## Phage protein (ZMO0901) in Zymomonas mobilis

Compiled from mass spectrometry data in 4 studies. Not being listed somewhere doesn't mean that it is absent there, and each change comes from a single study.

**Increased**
- oxygen exposure for 60 min vs anaerobic time zero [Zymomonas mobilis ZM4 cultures in minimal glucose medium]: 1.6x (n=3)
- oxygen exposure for 120 min vs anaerobic time zero [Zymomonas mobilis ZM4 cultures in minimal glucose medium]: 1.8x (n=3)
- cellobiose-adapted growth vs glucose growth [cell pellets of Zymomonas mobilis ZM4 expressing Caulobacter crescentus glycosyl hydrolase GH3]: quantified only in cellobiose (n=3)
- aerobic vs anaerobic growth, rich medium, stationary phase [Zymomonas mobilis ZM4 cells grown in rich medium with glucose]: quantified only in RMG aerobic stationary (n=3)
- ammonium-limited shift to N2 fixation (2 h) vs ammonium-replete control at 2 h [anaerobic minimal-medium cultures of Zymomonas mobilis ZM4 grown on glucose]: 1.6x (n=2)
- 6 h vs first sample during ammonium-limited shift to N2 fixation [anaerobic minimal-medium cultures of Zymomonas mobilis ZM4 grown on glucose]: 1.7x (n=3)